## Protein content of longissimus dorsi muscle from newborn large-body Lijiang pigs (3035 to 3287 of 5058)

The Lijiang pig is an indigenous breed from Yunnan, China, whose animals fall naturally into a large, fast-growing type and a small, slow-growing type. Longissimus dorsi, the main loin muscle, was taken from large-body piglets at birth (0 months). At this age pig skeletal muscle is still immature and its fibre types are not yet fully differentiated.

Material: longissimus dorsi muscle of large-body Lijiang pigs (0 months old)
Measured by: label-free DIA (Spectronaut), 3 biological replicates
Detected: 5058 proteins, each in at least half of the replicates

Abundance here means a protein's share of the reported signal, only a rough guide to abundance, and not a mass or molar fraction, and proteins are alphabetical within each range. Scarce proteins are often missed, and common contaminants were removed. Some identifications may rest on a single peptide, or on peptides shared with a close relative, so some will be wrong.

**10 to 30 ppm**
gene_or_accession	accession	protein_name
ACHE	ENSSSCP00000027684.2	acetylcholinesterase
ADGRE5	ENSSSCP00000014645.2	adhesion G protein-coupled receptor E5
AGO3	ENSSSCP00000003935.3	argonaute RISC catalytic component 3
AGPAT3	ENSSSCP00000057209.1	1-acylglycerol-3-phosphate O-acyltransferase 3
AIP	ENSSSCP00000075886.1	aryl hydrocarbon receptor interacting protein
AMPD2	ENSSSCP00000032467.2	adenosine monophosphate deaminase 2
ANO6	ENSSSCP00000000856.4	anoctamin 6
ARFGAP3	ENSSSCP00000000039.4	ADP ribosylation factor GTPase activating protein 3
ARHGAP18	ENSSSCP00000004540.4	Rho GTPase activating protein 18
ARHGDIB	ENSSSCP00000049666.1	Rho GDP dissociation inhibitor beta
ASMTL	ENSSSCP00000038067.2	acetylserotonin O-methyltransferase like
ATG3	ENSSSCP00000012711.4	autophagy related 3
ATG9A	ENSSSCP00000017174.5	autophagy related 9A
ATP6V1G1	ENSSSCP00000044578.1	ATPase H+ transporting V1 subunit G1
BABAM2	ENSSSCP00000009107.4	BRISC and BRCA1 A complex member 2
BRK1	ENSSSCP00000012325.3	BRICK1 subunit of SCAR/WAVE actin nucleating complex
BROX	ENSSSCP00000011552.4	BRO1 domain and CAAX motif containing
BST1	ENSSSCP00000067218.1	bone marrow stromal cell antigen 1
BTNL9	ENSSSCP00000024940.1	butyrophilin like 9
C19orf54	ENSSSCP00000036128.1	chromosome 6 C19orf54 homolog
C9orf78	ENSSSCP00000022510.1	chromosome 1 C9orf78 homolog
CCDC117	ENSSSCP00000038143.2	coiled-coil domain containing 117
CCDC43	ENSSSCP00000018386.4	coiled-coil domain containing 43
CD248	ENSSSCP00000029769.1	CD248 molecule
CDC5L	ENSSSCP00000001861.3	cell division cycle 5 like
CFD	P51779	Complement factor D
CGGBP1	ENSSSCP00000070637.1	CGG triplet repeat binding protein 1
CHMP2A	ENSSSCP00000027165.2	charged multivesicular body protein 2A
CHMP3	ENSSSCP00000022901.1	charged multivesicular body protein 3
CISD2	ENSSSCP00000009773.2	CDGSH iron sulfur domain 2
CLPX	ENSSSCP00000005302.2	caseinolytic mitochondrial matrix peptidase chaperone subunit X
CNTFR	ENSSSCP00000011703.3	ciliary neurotrophic factor receptor
COLEC12	ENSSSCP00000036797.1	collectin subfamily member 12
COMTD1	ENSSSCP00000039276.1	catechol-O-methyltransferase domain containing 1
CORO1A	ENSSSCP00000035292.2	coronin 1A
CRBN	ENSSSCP00000012290.4	cereblon
CRELD1	ENSSSCP00000012319.4	cysteine rich with EGF like domains 1
CSTF2T	ENSSSCP00000011119.2	cleavage stimulation factor subunit 2 tau variant
CTPS2	ENSSSCP00000060857.1	CTP synthase 2
DCAF6	ENSSSCP00000027434.3	DDB1 and CUL4 associated factor 6
DCTN5	A0A286ZK88	Dynactin subunit 5
DDRGK1	ENSSSCP00000054237.2	DDRGK domain containing 1
DDX21	ENSSSCP00000010925.3	DExD-box helicase 21
DDX46	ENSSSCP00000026552.2	DEAD-box helicase 46
DIAPH1	ENSSSCP00000067534.2	diaphanous related formin 1
DIP2C	ENSSSCP00000011911.4	disco interacting C
DNAJA1	ENSSSCP00000011734.2	DnaJ heat shock protein family (Hsp40) member A1
DNAJB5	ENSSSCP00000045062.2	DnaJ heat shock protein family (Hsp40) member B5
DNAJC5	ENSSSCP00000052675.2	DnaJ heat shock protein family (Hsp40) member C5
DOCK9	ENSSSCP00000027581.3	dedicator of cytokinesis 9
DPP7	ENSSSCP00000031671.2	dipeptidyl peptidase 7
DPY19L1	ENSSSCP00000060186.1	dpy-19 like C-mannosyltransferase 1
EEPD1	ENSSSCP00000058769.1	endonuclease/exonuclease/phosphatase family domain containing 1
EIF2B4	ENSSSCP00000044672.2	eukaryotic translation initiation factor 2B subunit delta
EIF2S3B	ENSSSCP00000046000.3	eukaryotic translation initiation factor 2 subunit gamma B
ELP3	ENSSSCP00000010332.4	elongator acetyltransferase complex subunit 3
ENAH	ENSSSCP00000032137.2	ENAH actin regulator
ENSSSCP00000000577.3	ENSSSCP00000000577.3	mitochondrial ribosomal protein S35
ENSSSCP00000001645.3	ENSSSCP00000001645.3	BCL2 antagonist/killer 1
ENSSSCP00000008167.3	ENSSSCP00000008167.3	late endosomal/lysosomal adaptor, MAPK and MTOR activator 4
ENSSSCP00000010750.4	ENSSSCP00000010750.4	
ENSSSCP00000016501.2	ENSSSCP00000016501.2	chromosome 9 C1orf21 homolog
ENSSSCP00000021220.2	ENSSSCP00000021220.2	
ENSSSCP00000022122.2	ENSSSCP00000022122.2	folate receptor alpha
ENSSSCP00000022701.4	ENSSSCP00000022701.4	
ENSSSCP00000034497.1	ENSSSCP00000034497.1	
ENSSSCP00000037376.2	ENSSSCP00000037376.2	
ENSSSCP00000037690.1	ENSSSCP00000037690.1	cytochrome c oxidase assembly factor COX20
ENSSSCP00000038855.1	ENSSSCP00000038855.1	laminin subunit alpha 2
ENSSSCP00000041285.1	ENSSSCP00000041285.1	
ENSSSCP00000042612.1	ENSSSCP00000042612.1	selenoprotein H
ENSSSCP00000048350.2	ENSSSCP00000048350.2	guided entry of tail-anchored proteins factor 4
ENSSSCP00000053629.2	ENSSSCP00000053629.2	
ENSSSCP00000056197.1	ENSSSCP00000056197.1	alpha-2-glycoprotein 1, zinc-binding
ENSSSCP00000056222.2	ENSSSCP00000056222.2	basic transcription factor 3
ENSSSCP00000057078.3	ENSSSCP00000057078.3	H3 clustered histone 7
ENSSSCP00000063689.1	ENSSSCP00000063689.1	
ENSSSCP00000065054.1	ENSSSCP00000065054.1	apoptotic chromatin condensation inducer 1
ENSSSCP00000067338.2	ENSSSCP00000067338.2	
ENSSSCP00000068726.1	ENSSSCP00000068726.1	
ENSSSCP00000069687.2	ENSSSCP00000069687.2	
ENSSSCP00000071106.1	ENSSSCP00000071106.1	
ENSSSCP00000071250.1	ENSSSCP00000071250.1	bolA family member 3
ENSSSCP00000073255.1	ENSSSCP00000073255.1	centromere protein V
ENSSSCP00000076426.1	ENSSSCP00000076426.1	
ENSSSCP00000078011.1	ENSSSCP00000078011.1	
ENSSSCP00000079679.1	ENSSSCP00000079679.1	
EXOC8	ENSSSCP00000040626.1	exocyst complex component 8
EXOSC2	ENSSSCP00000068136.2	exosome component 2
F12	ENSSSCP00000038241.2	coagulation factor XII
FAM120A	ENSSSCP00000008628.4	family with sequence similarity 120A
FAM210A	ENSSSCP00000080711.1	family with sequence similarity 210 member A
FMC1	ENSSSCP00000036256.1	formation of mitochondrial complex V assembly factor 1 homolog
FNDC1	ENSSSCP00000075850.1	fibronectin type III domain containing 1
FOXK1	ENSSSCP00000008096.4	forkhead box K1
GALT	ENSSSCP00000011698.3	galactose-1-phosphate uridylyltransferase
GGT5	ENSSSCP00000010728.4	gamma-glutamyltransferase 5
GID8	ENSSSCP00000057894.1	GID complex subunit 8 homolog
GNG7	ENSSSCP00000077048.1	G protein subunit gamma 7
GOPC	ENSSSCP00000039549.1	golgi associated PDZ and coiled-coil motif containing
GPKOW	ENSSSCP00000029649.2	G-patch domain and KOW motifs
GPX8	ENSSSCP00000027275.2	glutathione peroxidase 8 (putative)
GULP1	ENSSSCP00000039532.3	GULP PTB domain containing engulfment adaptor 1
HACD3	ENSSSCP00000005311.3	3-hydroxyacyl-CoA dehydratase 3
HAPLN3	ENSSSCP00000024189.4	hyaluronan and proteoglycan link protein 3
HEXA	ENSSSCP00000002105.3	hexosaminidase subunit alpha
HIP1	ENSSSCP00000076476.1	huntingtin interacting protein 1
HMCN2	ENSSSCP00000006106.4	hemicentin 2
HNRNPLL	ENSSSCP00000020278.2	heteroous nuclear ribonucleoprotein L like
HPX	ENSSSCP00000015556.3	hemopexin
HSBP1	ENSSSCP00000074791.1	heat shock factor binding protein 1
IMPDH1	ENSSSCP00000017570.3	inosine monophosphate dehydrogenase 1
IRGQ	ENSSSCP00000022114.2	immunity related GTPase Q
JAK1	ENSSSCP00000032415.2	Janus kinase 1
KIF1B	ENSSSCP00000039900.2	kinesin family member 1B
LACTB	ENSSSCP00000004928.2	lactamase beta
LDAF1	ENSSSCP00000069784.1	lipid droplet assembly factor 1
LIMD1	ENSSSCP00000012061.3	LIM domain containing 1
LMF2	ENSSSCP00000001032.3	lipase maturation factor 2
LRRFIP2	ENSSSCP00000022538.3	LRR binding FLII interacting protein 2
LSM1	ENSSSCP00000077281.1	LSM1 homolog, mRNA degradation associated
LVRN	ENSSSCP00000015127.2	laeverin
LYPLA2	ENSSSCP00000023589.1	lysophospholipase 2
M6PR	ENSSSCP00000055753.1	mannose-6-phosphate receptor, cation dependent
MAN2A2	ENSSSCP00000041874.1	mannosidase alpha class 2A member 2
MAN2C1	ENSSSCP00000002056.4	mannosidase alpha class 2C member 1
MAP1S	ENSSSCP00000014764.2	microtubule associated protein 1S
MAPT	ENSSSCP00000031628.3	microtubule associated protein tau
MATN2	ENSSSCP00000006494.4	matrilin 2
MMS19	ENSSSCP00000037424.1	MMS19 homolog, cytosolic iron-sulfur assembly component
MRPL39	ENSSSCP00000012803.3	mitochondrial ribosomal protein L39
MRPL46	ENSSSCP00000005486.2	mitochondrial ribosomal protein L46
MRPL47	ENSSSCP00000012533.4	mitochondrial ribosomal protein L47
MRPS9	ENSSSCP00000027607.2	mitochondrial ribosomal protein S9
MRRF	ENSSSCP00000005928.2	mitochondrial ribosome recycling factor
MSL1	ENSSSCP00000018522.2	MSL complex subunit 1
MYOC	ENSSSCP00000040842.1	myocilin
MZT1	ENSSSCP00000046842.1	mitotic spindle organizing protein 1
NAA15	ENSSSCP00000009670.5	N-alpha-acetyltransferase 15, NatA auxiliary subunit
NCK1	ENSSSCP00000025894.3	NCK adaptor protein 1
NCKAP1	ENSSSCP00000016973.4	NCK associated protein 1
NFS1	ENSSSCP00000007781.4	NFS1 cysteine desulfurase
NMNAT3	ENSSSCP00000074102.1	nicotinamide nucleotide adenylyltransferase 3
NR2C2	ENSSSCP00000012357.4	nuclear receptor subfamily 2 group C member 2
NR3C1	ENSSSCP00000046572.3	nuclear receptor subfamily 3 group C member 1
NT5C1A	ENSSSCP00000072840.1	5'-nucleotidase, cytosolic IA
NTAN1	Q28955	Protein N-terminal asparagine amidohydrolase
NTPCR	ENSSSCP00000010844.3	nucleoside-triphosphatase, cancer-related
NUBP2	ENSSSCP00000008558.4	NUBP iron-sulfur cluster assembly factor 2, cytosolic
NUDCD3	ENSSSCP00000059585.2	NudC domain containing 3
NUDT16	ENSSSCP00000050685.1	nudix hydrolase 16
NUP107	ENSSSCP00000062756.1	nucleoporin 107
NUP155	ENSSSCP00000017847.4	nucleoporin 155
NUP54	ENSSSCP00000009581.3	nucleoporin 54
NUP88	ENSSSCP00000033677.1	nucleoporin 88
OSBPL11	ENSSSCP00000062186.1	oxysterol binding protein like 11
OTUD1	ENSSSCP00000036711.1	OTU deubiquitinase 1
PARP3	ENSSSCP00000024112.4	poly(ADP-ribose) polymerase family member 3
PCM1	ENSSSCP00000040634.2	pericentriolar material 1
PCP4L1	ENSSSCP00000050242.1	Purkinje cell protein 4 like 1
PDE4D	ENSSSCP00000017937.5	phosphodiesterase 4D
PDE4DIP	ENSSSCP00000007152.4	phosphodiesterase 4D interacting protein
PDS5A	ENSSSCP00000057542.1	PDS5 cohesin associated factor A
PDS5B	ENSSSCP00000044316.2	PDS5 cohesin associated factor B
PELO	ENSSSCP00000017892.4	pelota mRNA surveillance and ribosome rescue factor
PITHD1	ENSSSCP00000020686.2	PITH domain containing 1
PITX3	ENSSSCP00000011269.3	paired like homeodomain 3
PKN2	ENSSSCP00000007385.3	protein kinase N2
PLA2G7	ENSSSCP00000034184.2	phospholipase A2 group VII
PLIN3	ENSSSCP00000031421.2	perilipin 3
PLOD3	ENSSSCP00000020951.3	procollagen-lysine,2-oxoglutarate 5-dioxygenase 3
PLP1	Q712P7	Myelin proteolipid protein
PLPP7	ENSSSCP00000006121.4	phospholipid phosphatase 7 (inactive)
PM20D2	ENSSSCP00000004658.3	peptidase M20 domain containing 2
PNKP	ENSSSCP00000003467.4	polynucleotide kinase 3'-phosphatase
PNPT1	ENSSSCP00000045253.1	polyribonucleotide nucleotidyltransferase 1
POLR2D	ENSSSCP00000042115.2	RNA polymerase II subunit D
PON2	ENSSSCP00000016258.2	paraoxonase 2
PPL	ENSSSCP00000008464.4	periplakin
PPM1G	ENSSSCP00000027484.3	protein phosphatase, Mg2+/Mn2+ dependent 1G
PPP6R1	ENSSSCP00000073177.1	protein phosphatase 6 regulatory subunit 1
PPP6R2	ENSSSCP00000001038.4	protein phosphatase 6 regulatory subunit 2
PRKAA1	ENSSSCP00000024198.2	protein kinase AMP-activated catalytic subunit alpha 1
PRKAB1	ENSSSCP00000061530.1	protein kinase AMP-activated non-catalytic subunit beta 1
PRNP	P49927	Major prion protein
PROC	ENSSSCP00000026729.3	protein C, inactivator of coagulation factors Va and VIIIa
PROS1	ENSSSCP00000026405.2	protein S
PRPF4	ENSSSCP00000022150.2	pre-mRNA processing factor 4
PSMD10	ENSSSCP00000059620.1	proteasome 26S subunit, non-ATPase 10
PSMG1	ENSSSCP00000027339.2	proteasome assembly chaperone 1
PTK7	ENSSSCP00000001804.4	protein tyrosine kinase 7 (inactive)
PTPRG	ENSSSCP00000012239.4	protein tyrosine phosphatase receptor type G
RAB3GAP2	ENSSSCP00000011539.5	RAB3 GTPase activating non-catalytic protein subunit 2
RANGRF	ENSSSCP00000049069.1	RAN guanine nucleotide release factor
RBM5	ENSSSCP00000031870.2	RNA binding motif protein 5
RETREG3	ENSSSCP00000058408.2	reticulophagy regulator family member 3
RILPL1	ENSSSCP00000039526.1	Rab interacting lysosomal protein like 1
RNF126	ENSSSCP00000051175.1	ring finger protein 126
RPA1	ENSSSCP00000018882.3	replication protein A1
RPUSD2	ENSSSCP00000080595.1	RNA pseudouridine synthase domain containing 2
S100A1	ENSSSCP00000030017.3	S100 calcium binding protein A1
SCAMP2	ENSSSCP00000002068.3	secretory carrier membrane protein 2
SCYL2	ENSSSCP00000000940.4	SCY1 like pseudokinase 2
SENP8	ENSSSCP00000019273.2	SUMO peptidase family member, NEDD8 specific
SESN1	ENSSSCP00000048401.2	sestrin 1
SF3A2	ENSSSCP00000045301.1	splicing factor 3a subunit 2
SGCE	ENSSSCP00000016255.5	sarcoglycan epsilon
SKIC8	ENSSSCP00000001914.3	WD repeat domain 61
SLC2A4	ENSSSCP00000018998.4	solute carrier family 2 member 4
SLC9A3R1	ENSSSCP00000018257.4	SLC9A3 regulator 1
SMIM7	ENSSSCP00000014738.4	small integral membrane protein 7
SMNDC1	ENSSSCP00000026180.2	survival motor neuron domain containing 1
SOD3	ENSSSCP00000033143.3	superoxide dismutase 3
SRC	ENSSSCP00000007811.3	SRC proto-onco, non-receptor tyrosine kinase
SRP14	ENSSSCP00000049446.2	signal recognition particle 14
SRP54	ENSSSCP00000002136.2	signal recognition particle 54
SRPX2	ENSSSCP00000013277.1	sushi repeat containing protein X-linked 2
SRRM1	ENSSSCP00000047802.1	serine and arginine repetitive matrix 1
STAU2	ENSSSCP00000006590.4	staufen double-stranded RNA binding protein 2
STRADB	ENSSSCP00000059558.2	STE20 related adaptor beta
STUB1	ENSSSCP00000055681.1	STIP1 homology and U-box containing protein 1
STYXL2	ENSSSCP00000006730.3	serine/threonine/tyrosine interacting like 2
SUPT16H	ENSSSCP00000022646.2	SPT16 homolog, facilitates chromatin remodeling subunit
SYNGR1	ENSSSCP00000024998.4	synaptogyrin 1
TAGLN3	ENSSSCP00000031947.1	transgelin 3
TAOK1	ENSSSCP00000018848.3	TAO kinase 1
TBC1D24	ENSSSCP00000033433.1	TBC1 domain family member 24
TBCE	ENSSSCP00000042305.1	tubulin folding cofactor E
TBL2	ENSSSCP00000036247.3	transducin beta like 2
TERF2	ENSSSCP00000002980.3	telomeric repeat binding factor 2
THUMPD2	ENSSSCP00000032515.1	THUMP domain containing 2
TKFC	ENSSSCP00000013919.5	triokinase and FMN cyclase
TM6SF1	ENSSSCP00000050903.2	transmembrane 6 superfamily member 1
TM9SF3	ENSSSCP00000011197.4	transmembrane 9 superfamily member 3
TMEM33	ENSSSCP00000036407.2	transmembrane protein 33
TRAF6	A7XUJ6	TNF receptor-associated factor 6
TRIR	ENSSSCP00000014597.2	telomerase RNA component interacting RNase
TSTD1	ENSSSCP00000006790.3	thiosulfate sulfurtransferase like domain containing 1
TUBGCP3	ENSSSCP00000010200.2	tubulin gamma complex associated protein 3
UAP1L1	ENSSSCP00000040882.1	UDP-N-acetylglucosamine pyrophosphorylase 1 like 1
UGDH	ENSSSCP00000023928.1	UDP-glucose 6-dehydrogenase
UQCC1	ENSSSCP00000024242.2	ubiquinol-cytochrome c reductase complex assembly factor 1
USP25	ENSSSCP00000065923.2	ubiquitin specific peptidase 25
VCAM1	ENSSSCP00000007316.3	vascular cell adhesion molecule 1
VPS26B	ENSSSCP00000051855.2	VPS26, retromer complex component B
VPS26C	ENSSSCP00000012843.3	VPS26 endosomal protein sorting factor C
VPS37A	ENSSSCP00000031736.2	VPS37A subunit of ESCRT-I
WDR18	ENSSSCP00000014272.2	WD repeat domain 18
WDR45B	ENSSSCP00000018150.2	WD repeat domain 45B
YTHDC1	ENSSSCP00000038585.2	YTH domain containing 1
ZBTB8OS	ENSSSCP00000019946.2	zinc finger and BTB domain containing 8 opposite strand
ZFAND6	ENSSSCP00000037649.2	zinc finger AN1-type containing 6
ZPR1	ENSSSCP00000015991.3	ZPR1 zinc finger